Title: At2g17340 Damage-control phosphatase At2g17340, Arabidopsis thaliana [Q949P3]

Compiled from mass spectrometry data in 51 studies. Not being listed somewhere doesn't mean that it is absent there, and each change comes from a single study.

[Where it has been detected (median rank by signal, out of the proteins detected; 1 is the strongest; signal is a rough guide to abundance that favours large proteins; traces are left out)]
* leaf epidermis — rank 690 of 3700 (1 study)
* leaf epidermis (Arabidopsis thaliana with Fusarium graminearum) — rank 920 of 3600 (1 study)
* cell suspension culture — rank 1300 of 4800 (1 study)
* seedling — rank 1400 of 4300 (17 studies, middle half 1400 to 1700)
* seedling (Arabidopsis thaliana with Actinacidiphila bryophytorum) — rank 1200 of 2400 (1 study)
* seedling (Arabidopsis thaliana with Actinacidiphila cocklensis) — rank 1200 of 2400 (1 study)
* rosette — rank 1600 of 3800 (3 studies, 1000 to 1700)
* shoot — rank 1600 of 4100 (6 studies, 330 to 2400)
* leaf — rank 1400 of 2700 (12 studies, middle half 1100 to 1500)
* whole plant — rank 2000 of 4600 (5 studies, 1900 to 2900)
* root — rank 2400 of 5700 (6 studies, 2000 to 3400)
* seed — rank 2900 of 7800 (1 study)
* cultured cells — rank 2400 of 5100 (2 studies, 1100 to 3600)

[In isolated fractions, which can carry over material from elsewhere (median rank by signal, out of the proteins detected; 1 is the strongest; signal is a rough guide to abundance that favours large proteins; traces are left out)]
* cell suspension culture, soluble fraction — rank 340 of 6000 (1 study)
* leaf, ammonium sulfate fraction — rank 320 of 1300 (1 study)
* seed, monosomes — rank 1300 of 5900 (1 study)
* seed, polysomes — rank 1700 of 6400 (1 study)

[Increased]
* imbibed (48 h) vs freshly harvested seeds, polysomal fraction, in seeds of Arabidopsis thaliana accession Col-0: 4.4x (n=3)
* 48 h white light vs 0 h (etiolated), in whole seedlings of Arabidopsis thaliana Col-0 grown 3 days in the dark: 2.3x (n=3)
* 72 h white light vs 0 h (etiolated), in whole seedlings of Arabidopsis thaliana Col-0 grown 3 days in the dark: 2.3x (n=3)
* 96 h white light vs 0 h (etiolated), in whole seedlings of Arabidopsis thaliana Col-0 grown 3 days in the dark: 2.4x (n=3)

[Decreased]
* Cvi-0 vs Col-0, imbibed seeds, monosomal fraction, in seeds of Arabidopsis thaliana accession Cvi-0 vs seeds of Arabidopsis thaliana accession Col-0: 1.9x (n=3)
* Cvi-0 vs Col-0, imbibed seeds, polysomal fraction, in seeds of Arabidopsis thaliana accession Cvi-0 vs seeds of Arabidopsis thaliana accession Col-0: 1.9x (n=3)

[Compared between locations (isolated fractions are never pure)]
* purified trichomes vs trichome-depleted leaf, in Arabidopsis thaliana: 4.8x lower (n=4)